## Danio rerio exoc6b Exocyst complex component

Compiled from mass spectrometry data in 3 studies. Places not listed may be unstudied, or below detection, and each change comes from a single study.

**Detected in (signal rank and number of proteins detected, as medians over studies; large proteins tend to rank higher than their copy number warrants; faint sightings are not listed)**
* sperm [rank 960 of 4700 (1 study)]
* liver [rank 2000 of 5200 (1 study)]
* embryo [rank 2100 of 3800 (1 study)]